Title: TENT4B – Terminal nucleotidyltransferase 4B in Homo sapiens

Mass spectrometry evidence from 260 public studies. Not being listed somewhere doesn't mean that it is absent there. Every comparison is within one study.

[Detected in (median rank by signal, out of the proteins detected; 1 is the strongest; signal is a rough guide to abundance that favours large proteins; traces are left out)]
- HEK293T cells (Homo sapiens with Severe acute respiratory syndrome coronavirus 2); no. 1200 of 5200 (1 study)
- Flp-In T-REx 293 cells; no. 2200 of 8300 (1 study)
- T-REx-293 cells; no. 2300 of 8900 (1 study)
- NCI-H292 cells; no. 2000 of 6000 (1 study)
- HMy2.C1R cells; no. 2600 of 7700 (1 study)
- PSN1 cells; no. 2900 of 8900 (1 study)
- AML cells; no. 2400 of 6000 (1 study)
- TIG-3 cells; no. 2600 of 6700 (1 study)
- hTERT RPE-1 cells; no. 3100 of 7800 (2 studies, 2400 to 3800)
- A549-ACE2 cells (Homo sapiens with Severe acute respiratory syndrome coronavirus 2); no. 2800 of 6300 (1 study)
- KM12 cells; no. 2900 of 6700 (1 study)
- A549-ACE2 cells; no. 2900 of 6300 (1 study)
- SUM159PT cells; no. 3000 of 6800 (2 studies, 2200 to 3700)
- VL-17A cells; no. 2900 of 6100 (1 study)
- renal proximal tubular epithelial cells (Homo sapiens with BK polyomavirus); no. 3200 of 7500 (1 study)
- HT-1080 cells; no. 3400 of 8200 (3 studies, 2400 to 3500)
- A549 cells (Homo sapiens with Influenza A virus); no. 3500 of 8800 (2 studies, 2900 to 4200)
- BLM cells; no. 3300 of 7700 (1 study)
- SK-MEL-28 cells; no. 3900 of 11000 (1 study)
- RKO cells; no. 3200 of 7000 (5 studies, 2200 to 4200)
- renal proximal tubular epithelial cells; no. 3300 of 7500 (1 study)
- urothelial cells; no. 3300 of 7500 (1 study)
- SEM cells; no. 3500 of 8100 (1 study)
- MDA-MB-468 cells; no. 4000 of 11000 (1 study)
- urothelial cells (Homo sapiens with BK polyomavirus); no. 3400 of 7500 (1 study)
- Jurkat cells; no. 3300 of 7500 (8 studies, middle half 3000 to 4200)
- NCI-H1568 cells; no. 3300 of 7200 (1 study)
- BE(2)-C cells; no. 3400 of 7400 (1 study)
- iPSC-derived cardiomyocytes; no. 3600 of 8600 (2 studies, 1800 to 5500)
- SK-MEL-147 cells; no. 3500 of 8000 (1 study)
- Huh7 cells (Homo sapiens with Severe acute respiratory syndrome coronavirus 2); no. 3400 of 7600 (1 study)
- SK-MEL-2 cells; no. 3600 of 8000 (1 study)
- K029A cells; no. 3100 of 6300 (1 study)
- NCI-H1975 cells; no. 3600 of 7900 (1 study)
- A375 cells; no. 3400 of 7100 (4 studies, 3000 to 5000)
- OCI-Ly1 cells; no. 3600 of 7900 (1 study)
- HCT116 cells; no. 3400 of 7200 (13 studies, middle half 3300 to 4000)
- RC-K8 cells; no. 3600 of 7800 (1 study)
- N/TERT-1 keratinocytes; no. 3400 of 6900 (1 study)
- A-498 cells; no. 3600 of 7400 (1 study)
- DLD-1 cells; no. 4000 of 8900 (3 studies, 3700 to 5500)
- pancreatic cancer cells; no. 3500 of 7000 (2 studies, 3200 to 3900)
- embryoid bodies; no. 3600 of 7200 (1 study)
- NCI-H2030 cells; no. 3800 of 7900 (1 study)
- colon cancer cells; no. 3300 of 6100 (1 study)
- OV231 cells; no. 3600 of 7200 (1 study)
- LS1034 cells; no. 3800 of 7900 (1 study)
- HCT-15 cells; no. 3200 of 5400 (1 study)
- cancer cell lines; no. 3600 of 6600 (1 study)
- LNCaP cells; no. 3500 of 6400 (2 studies, 2300 to 4800)
- HEK293T cells; no. 3800 of 7200 (16 studies, middle half 3300 to 4600)
- KM12C cells; no. 3700 of 6800 (1 study)
- HL-60 cells; no. 3100 of 4800 (2 studies, 2500 to 3700)
- CD4+ T cells; no. 3900 of 7700 (2 studies, 2600 to 5300)
- THP-1 cells; no. 3300 of 5400 (2 studies, 2200 to 4400)
- KM12L4a cells; no. 3400 of 5600 (1 study)
- LS180 cells; no. 4700 of 11000 (1 study)
- HFFF-TERT fibroblasts (Homo sapiens with human cytomegalovirus); no. 3500 of 5800 (1 study)
- 22Rv1 cells; no. 3900 of 7300 (1 study)
- GP2d cells; no. 3600 of 6200 (1 study)
- 293T cells; no. 4000 of 7600 (1 study)
- 293T cells (Homo sapiens with Severe acute respiratory syndrome coronavirus 2); no. 4000 of 7600 (1 study)
- Caco-2 cells (Homo sapiens with Severe acute respiratory syndrome coronavirus 2); no. 3600 of 6100 (2 studies, 3400 to 3900)
- HT-29 cells; no. 4000 of 7500 (3 studies, 3200 to 6600)
- T-ALL cells; no. 4000 of 7500 (1 study)
- cultured breast cell line; no. 3900 of 6900 (1 study)
- SW620 cells; no. 4000 of 7300 (2 studies, 3800 to 4200)
- A431 cells; no. 4200 of 7900 (1 study)
- lymphoma cell lines; no. 4500 of 9100 (1 study)
- JJN-3 cells; no. 4300 of 8400 (1 study)
- MCF-7 cells; no. 4100 of 7500 (8 studies, middle half 3500 to 4500)
- Flp-In 293 cells; no. 4200 of 7700 (1 study)
- Caco-2 cells; no. 4000 of 7100 (2 studies)
- BT-20 cells; no. 4300 of 8100 (1 study)
- K562 cells; no. 4100 of 7200 (10 studies, middle half 3900 to 4700)
- Calu-3 cells; no. 4100 of 7400 (1 study)
- MIA PaCa-2 cells; no. 3800 of 6100 (5 studies, 1900 to 4500)
- HMC3 cells; no. 4400 of 8100 (2 studies, 4100 to 4700)
- U2OS cells; no. 4200 of 7500 (8 studies, middle half 3900 to 5000)
- embryonic stem cells; no. 4400 of 8100 (4 studies, 3400 to 5000)
- Huh7 cells; no. 4200 of 7600 (7 studies, 3300 to 4800)
- HepG2 cells; no. 4400 of 8000 (10 studies, middle half 3700 to 4600)
- 1321N1 cells; no. 5100 of 11000 (1 study)
- Ramos cells; no. 4000 of 6600 (1 study)
- Merkel cell carcinoma xenograft tumor (Homo sapiens with Mus musculus); no. 5100 of 11000 (1 study)
- ARPE-19 cells; no. 4500 of 8300 (1 study)
- SK-N-BE(2) cells; no. 4000 of 6600 (2 studies, 3800 to 4100)
- U-87 MG cells; no. 4400 of 7900 (2 studies, 4000 to 4700)
- SNU-C5 cells (Homo sapiens with Escherichia coli); no. 4700 of 9100 (1 study)
- MEL202 R625G-DEG cells; no. 4400 of 7900 (1 study)
- cholangiocytes; no. 4300 of 7500 (1 study)
- SW1463 cells; no. 4600 of 8600 (1 study)
- Huh7 cells (Homo sapiens with MERS coronavirus); no. 4100 of 6900 (1 study)
- A549 cells; no. 4300 of 7400 (11 studies, middle half 3700 to 4600)
- A549 cells (Homo sapiens with Human adenovirus C serotype 5); no. 3700 of 5600 (1 study)
- A549 cells (Homo sapiens with Severe acute respiratory syndrome coronavirus 2); no. 3900 of 6000 (2 studies, 3100 to 4600)
- SCaBER cells; no. 3700 of 5400 (1 study)
- induced pluripotent stem cells; no. 4400 of 7700 (8 studies, middle half 3900 to 4700)
- A673 cells; no. 4000 of 6300 (1 study)
- SH-SY5Y cells; no. 4800 of 9000 (6 studies, 4300 to 5600)
- MM.1S cells; no. 4400 of 7600 (2 studies, 3900 to 4900)
- colorectal cancer organoids; no. 4000 of 6200 (1 study)
- Calu-3 cells (Homo sapiens with Severe acute respiratory syndrome coronavirus 2); no. 4300 of 7400 (1 study)
- HFFF2 cells (Homo sapiens with Human betaherpesvirus 5); no. 4200 of 6800 (1 study)
- iPSC-derived endothelial cells; no. 4200 of 6700 (1 study)
- HEK293 cells; no. 4700 of 8500 (10 studies, middle half 4300 to 5300)
- SNU-C5 cells; no. 4600 of 8000 (1 study)
- SU.86.86 cells; no. 4500 of 7900 (1 study)
- HCCLM3 cells; no. 3900 of 5800 (1 study)
- PEO1 cells; no. 4100 of 6300 (1 study)
- pancreas; no. 4000 of 6200 (1 study)
- fibroblasts (Homo sapiens with Human betaherpesvirus 5); no. 4300 of 6900 (1 study)
- germinal vesicle oocytes; no. 4000 of 6000 (1 study)
- HaCaT cells (Homo sapiens with Human alphaherpesvirus 1); no. 3900 of 5800 (1 study)
- LPS141 cells; no. 4700 of 8200 (1 study)
- SW480 cells; no. 4500 of 7400 (4 studies, 4100 to 5100)
- D283 Med cells; no. 5100 of 9600 (1 study)
- LP-1 cells; no. 4800 of 8100 (1 study)
- umbilical vein endothelial cells; no. 4300 of 6500 (1 study)
- SKOV3-IP1 cells; no. 4200 of 6300 (1 study)
- prostate cancer cells; no. 5200 of 9600 (1 study)
- foreskin fibroblasts; no. 4500 of 7200 (1 study)
- MCF10A cells; no. 4700 of 7800 (2 studies, 3100 to 6300)
- HFFF-TERT fibroblasts (Homo sapiens with Human betaherpesvirus 5); no. 4700 of 7800 (1 study)
- cancer-associated fibroblasts; no. 4300 of 6400 (1 study)
- fibroblasts (Homo sapiens with human cytomegalovirus); no. 4300 of 6600 (1 study)
- DU145 cells; no. 4200 of 6000 (1 study)
- OVCAR-3 cells; no. 5000 of 8700 (2 studies, 4600 to 5400)
- KYSE-270 cells; no. 4900 of 8300 (1 study)
- MDA-MB-231 cells; no. 5200 of 9300 (4 studies, 4400 to 5900)
- Huh7 cells (Homo sapiens with SARS coronavirus); no. 4300 of 6500 (1 study)
- LNCaP AI cells; no. 4400 of 6700 (1 study)
- KM12SM cells; no. 4400 of 6700 (1 study)
- mesenchymal stem cells; no. 4600 of 7200 (2 studies, 3900 to 5300)
- mesangial cells; no. 4500 of 6800 (1 study)
- PANC-1 cells; no. 5100 of 8500 (2 studies, 4200 to 5900)
- MD55A3 cells; no. 4800 of 7700 (1 study)
- glioblastoma cells; no. 4700 of 7200 (1 study)
- A549 cells (Homo sapiens with Simian adenovirus Y25 with Severe acute respiratory syndrome coronavirus 2); no. 4400 of 6400 (1 study)
- HFFF2 cells; no. 4500 of 6700 (1 study)
- MelJuSo cells; no. 4500 of 6700 (1 study)
- MV4-11 cells; no. 5100 of 8400 (2 studies, 4200 to 5900)
- HAP1 cells; no. 4700 of 7100 (5 studies, 3700 to 5300)
- OV81.2 cells; no. 4700 of 7200 (1 study)
- OVCAR-8 cells; no. 4600 of 6600 (1 study)
- Mast97 cells; no. 5300 of 8700 (1 study)
- MEG-01 cells; no. 4800 of 7300 (2 studies, 4800 to 4900)
- fibroblasts; no. 4700 of 6800 (1 study)
- HEK293 Flp-In cells; no. 5200 of 8400 (1 study)
- NCI-H929 cells; no. 5300 of 8500 (1 study)
- KCNR cells; no. 5400 of 8700 (1 study)
- THP-1 macrophages (Homo sapiens with Vaccinia virus); no. 4900 of 7200 (1 study)
- WM239A cells; no. 4900 of 7200 (1 study)
- H441 cells; no. 5100 of 7700 (2 studies, 4800 to 5400)
- OPM-2 cells; no. 5200 of 8100 (1 study)
- HaCaT cells; no. 5300 of 8400 (3 studies, 3800 to 6300)
- trophectoderm-like cells; no. 5400 of 8600 (1 study)
- MAST109 cells; no. 5500 of 8700 (1 study)
- PC-3 cells; no. 5300 of 8300 (2 studies, 4800 to 5800)
- THP-1 macrophages; no. 4900 of 7100 (1 study)
- colon organoids; no. 5100 of 7500 (1 study)
- gastric cancer cell lines; no. 5200 of 7500 (1 study)
- prefrontal cortex; no. 5500 of 8500 (1 study)
- 1BR3-hTERT cells; no. 5100 of 7400 (1 study)
- iPSC-derived dopaminergic neurons; no. 5900 of 8800 (1 study)

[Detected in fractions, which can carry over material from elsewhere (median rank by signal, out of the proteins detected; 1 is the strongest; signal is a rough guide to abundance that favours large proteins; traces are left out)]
- Huh7 cells, nucleus; no. 370 of 4200 (1 study)
- PC-3 cells, extracellular vesicles; no. 1000 of 3600 (1 study)
- HEK293T cells, microsomes; no. 1300 of 5600 (1 study)

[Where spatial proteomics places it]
- nucleus; U2OS cells, Flp-In 293 cells

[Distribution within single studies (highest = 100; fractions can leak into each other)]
- CAL-51 cells 100, BT-20 cells 76, HCC38 cells 75, HCC1143 cells 73, down to MDA-MB-157 cells 49
- HCT116 cells 100, U2OS cells 72, HEK293T cells 61, RPE1 cells 56
- Jurkat cells 100, BLM cells 92, NCI-H1975 cells 85, SK-MEL-2 cells 84, down to MCF7 cells 43
- fractions of HEK293T cells: microsomes 100, whole 53, REEP5-positive ER membrane vesicles 30
- fractions of HEK293T cells: microsomes 100, SEC61b-positive ER membrane vesicles 48, whole 44

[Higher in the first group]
- EBV infection (2 days) vs uninfected, in primary B cells isolated from human peripheral blood and cultured: 1.6× (n=3)
- EBV infection (4 days) vs uninfected, in primary B cells isolated from human peripheral blood and cultured: 1.7× (n=3)
- EBV infection (7 days) vs uninfected, in primary B cells isolated from human peripheral blood and cultured: 1.5× (n=3)
- EBV infection (14 days) vs uninfected, in primary B cells isolated from human peripheral blood and cultured: 1.3× (n=3)
- doxycycline-induced EWSR1-FLI1 knockdown vs untreated, in human CHLA-10 Ewing sarcoma cells with doxycycline-inducible EWSR1-FLI1 shRNA: 1.6× (n=3)
- colorectal cancer vs adenoma, in colorectal carcinoma tissue vs colorectal adenoma tissue: 1.6× (n=30)
- cPDS vs untreated, in human HEK293T cells: 1.5× (n=5)
- MG132 (from 2 h after infection) vs no MG132, in vaccinia virus infection at 12 h, in human HFFF-TERT fibroblasts: 1.9× (n=3)
- iPSC 201B7 vs parental dermal fibroblasts, in human induced pluripotent stem cells 201B7 vs human dermal fibroblasts HDF1388 in culture: 2.1× (n=3)
- chronic BRAF-inhibitor resistant vs parental, both DMSO-treated, in human K029A melanoma cells: 1.5× (n=3)
- stimulation (anti-CD3/CD28, IL-12, IL-18, 18 h) vs IL-2 only, in IL-2 expanded human MAIT cells isolated from blood and cultured: 1.5× (n=4)
- doxycycline-induced EWSR1-FLI1 knockdown vs untreated, in human RD-ES Ewing sarcoma cells with doxycycline-inducible EWSR1-FLI1 shRNA: 2.3× (n=3)
- 48 h after enzymatic dissociation vs undissociated monolayer, in human induced pluripotent stem cell-derived retinal pigment epithelium monolayers: 1.4× (n=3)
- H2O2 (60 min) vs untreated, in chromatin fraction of human U2OS cells: 1.5× (n=4)
- TBXT-inhibiting DARPin D4 vs control DARPin E3_5, both with non-targeting sgRNA, in human UM-Chor1 chordoma cells expressing Cas9: 1.6× (n=3)
- TBXT-inhibiting DARPin D4 vs control DARPin E3_5, both with IGFBP3 knockout, in human UM-Chor1 chordoma cells expressing Cas9: 1.6× (n=3)

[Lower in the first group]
- cortical organoids (IDMA medium) vs undifferentiated iPSCs, in 10-week cortical organoids differentiated from human induced pluripotent stem cells vs human induced pluripotent stem cells (UCLiOO017-A-1 line): quantified only in iPSC (n=3)
- COX6B1 knockout vs wild type, in human HEK293 cells: 1.5× (n=3)
- chronic heat stress 39 °C for 4 days vs 37 °C, wild type, in human HEK293T cells: 1.6× (n=3)
- chronic heat stress 39 °C for 4 days vs 37 °C, Hsp90α knockout, in human HEK293T cells: 2.1× (n=3)
- chronic heat stress 39 °C for 1 day vs 37 °C, Hsp90β knockout, in human HEK293T cells: 1.6× (n=3)
- chronic heat stress 39 °C for 4 days vs 37 °C, Hsp90β knockout, in human HEK293T cells: 1.9× (n=3)
- day 2 vs day 0 of neuronal differentiation, in H9 human embryonic stem cells differentiating into induced neurons by NGN2 induction: 1.3× (n=2)
- day 4 vs day 0 of neuronal differentiation, in H9 human embryonic stem cells differentiating into induced neurons by NGN2 induction: 1.6× (n=2)
- day 6 vs day 0 of neuronal differentiation, in H9 human embryonic stem cells differentiating into induced neurons by NGN2 induction: 1.9× (n=2)
- day 8 vs day 0 of neuronal differentiation, in H9 human embryonic stem cells differentiating into induced neurons by NGN2 induction: 2.5× (n=2); this study has 2 more such comparisons
- day 14 of neuronal induction vs undifferentiated iPSCs, in human iPSC-derived cells carrying doxycycline-inducible NGN2, cultured feeder-free: 2.2× (n=3)
- day 60 vs day 5 of maturation, cTnC D65A mutant, in human iPSC-derived cardiomyocytes: quantified only in D65A day 5 (n=3)
- iPSC-derived endothelial cells (day 21) vs undifferentiated iPSCs, in human iPSC-derived endothelial cells vs human induced pluripotent stem cells: 2.4× (n=3)
- day 17 of differentiation vs day 0, in human induced pluripotent stem cells differentiated into keratinocytes in culture: 2.3× (n=5)
- day 7 of neuronal differentiation vs undifferentiated iPSCs, in human KOLF2.1J iPSCs differentiated into neurons in culture: 2.4× (n=5)
- day 28 of neuronal differentiation vs undifferentiated iPSCs, in human KOLF2.1J iPSCs differentiated into neurons in culture: 2.4× (n=5)
- day 5 vs day 0 of doxycycline-induced NGN3 differentiation, in human NGN3-inducible iPSC-derived neurons (NGN3m line) differentiated in culture: quantified only in Day 0 (n=3)
- compound T (48 h) vs DMSO, in human LNCaP cells: 1.8× (n=3)
- day 15 of differentiation vs day 0, wild type, in human LUHMES cells differentiated towards neurons in culture: 2.2× (n=3)
- long-term estrogen-deprived (LTED) cells in their own estrogen-free medium vs parental cells in normal medium, in human MCF7 breast cancer cells: 2× (n=3)
- long-term estrogen deprivation vs parental regular medium, in human MCF7 breast cancer cells: 2.2× (n=3)
- palbociclib (7 days) vs DMSO, in serum-containing medium, in human MDA-MB-231 breast cancer cells: 1.4× (n=2)
- palbociclib (7 days) vs DMSO, serum-free medium for the last 24 h, in human MDA-MB-231 breast cancer cells: 1.5× (n=3)
- 500 nM brequinar (7 days) vs DMSO, in human PaTu-8902 pancreatic cancer cells: 1.3× (n=3)
- 5 uM brequinar (7 days) vs DMSO, in human PaTu-8902 pancreatic cancer cells: 1.4× (n=3)
- 5 uM brequinar (24 h) vs DMSO, in human PaTu-8988T pancreatic cancer cells: 1.5× (n=3)
- day 8 vs day 0 of neuronal induction, 2D culture, in human ReNcell neural stem cells differentiated into neurons: 1.7× (n=2)
- day 18 vs day 0 of neuronal induction, 2D culture, in human ReNcell neural stem cells differentiated into neurons: 1.8× (n=2)
- hypoxia vs normoxia, both at pH 6.4, in human SW1222 colorectal cancer cells: 1.7× (n=3)
- DON plus prostratin vs untreated, in human U937 promonocytic cells: 1.4× (n=3)

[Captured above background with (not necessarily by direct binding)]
- FLAG-SPSB1 pull-down vs empty vector pull-down, in anti-FLAG pull-downs from human 293FT cells: quantified only in SPSB1 bait (n=4)
- ADAR1 p110 wild-type bait vs GFP control bait, no interferon, in tagged-bait pull-downs from human Flp-In T-REx 293 cells: quantified only in p110 WT untreated (n=3)
- wild-type HA-N-MYC pull-down vs control pull-down, in anti-HA pull-downs from human HEK293 cells: 2.5× (n=2)
- P44L HA-N-MYC pull-down vs control pull-down, in anti-HA pull-downs from human HEK293 cells: 2.3× (n=2)
- full-length RNPS1-UltraID vs NLS-UltraID control, in streptavidin pull-downs of biotinylated proteins from human HEK293 Flp-In T-REx cells expressing Myc-UltraID constructs: quantified only in RNPS1 full-length (n=4)
- GlcNAz labeling vs no GlcNAz, in GlcNAz click-chemistry pull-downs from human HEK293T cells: 6.8× (n=3)
- organic solvent extraction followed by Ti4+-IMAC capture vs total cell lysate, in human 293T cells: 22× (n=3)
- His6-Max pull-down vs His6-GFP control pull-down, in His6-tagged bait pull-downs on m-IMAC columns from human MCF-7 cell lysate: 3.2× (n=3, technical repeats)
- CXXC1 pull-down vs IgG control, in anti-IgG, anti-CXXC1 and anti-SETD1 immunoprecipitations from human multiple myeloma cells: quantified only in CXXC1 IP (n=4)
- 5' triphosphate ssRNA vs 5' hydroxyl ssRNA, in nucleic acid affinity pull-downs from lysates of human THP-1 cells: quantified only in ssRNA-PPP (n=3)
- RNF4-TULIP2 pull-down vs RNF4-TULIP2-ΔGG pull-down, in Ni-NTA pull-downs of RNF4-TULIP2 constructs from human U2OS cells: 3.1× (n=2)

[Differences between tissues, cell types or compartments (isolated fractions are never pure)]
- fibroblasts vs iPSCs, in Homo sapiens: 1.5× lower (n=3)
- nuclear vs cytoplasmic fraction, mock-infected, in Homo sapiens foreskin fibroblasts: quantified only in Nucleus mock (n=3)
- microsomes vs cell lysate, in human HEK293T cells expressing cleavable epitope-tagged REEP5: 1.7× higher (n=3)
- microsomes vs cell lysate, in human HEK293T cells expressing cleavable epitope-tagged SEC61b: 2.3× higher (n=3)
- HUVECs vs iPSCs, in Homo sapiens: 3.6× lower (n=3)
- RKO cells vs iPSCs, in Homo sapiens: 1.5× higher (n=3)

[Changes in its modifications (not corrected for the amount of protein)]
- K557 acetylation (Q8NDF8): MS-275 (3 µM, 24 h) vs untreated, in human HAP1 cells: 2.4× higher (n=3)
- S484 phosphorylation (Q8NDF8): 30 min anti-IgM stimulation vs unstimulated, both with DMSO solvent, in human BL-2 Burkitt lymphoma cells: 2.5× higher (n=2)
- S484 phosphorylation (Q8NDF8): 10% serum (10 min) vs untreated, in human BT-474 cells: 5.1× higher (n=4)
- S484 phosphorylation (Q8NDF8): 10% serum (10 min) vs untreated, in human cardiac myocytes (HCM) in culture: 5.4× higher (n=4)
- S484 phosphorylation (Q8NDF8): 10% serum (10 min) vs untreated, in human DLD-1 cells: 4.8× higher (n=4)
- S484 phosphorylation (Q8NDF8): 10% serum (10 min) vs untreated, in human HaCaT cells: 5.8× higher (n=4)
- S484 phosphorylation (Q8NDF8): vvDD-IL2 vaccinia virus infection vs mock, in human PANC-1 pancreatic carcinoma cells: 1.4× higher (n=4)